Canis lupus Proteasome 26S subunit, non-ATPase 12 (PSMD12)

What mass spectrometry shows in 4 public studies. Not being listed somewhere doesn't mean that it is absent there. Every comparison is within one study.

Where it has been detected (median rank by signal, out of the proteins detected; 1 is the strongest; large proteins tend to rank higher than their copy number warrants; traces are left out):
- endothelial colony-forming cells  no. 1200 of 7200 (1 study)
- mammary tumor  no. 960 of 2000 (1 study)

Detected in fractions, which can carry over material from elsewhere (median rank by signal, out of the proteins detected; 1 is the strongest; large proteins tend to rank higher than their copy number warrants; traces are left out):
- dog uterine stromal cells, extracellular vesicles  no. 440 of 2200 (1 study)
- ileum, mucus  no. 890 of 3100 (1 study)
- duodenum, mucus  no. 940 of 3300 (1 study)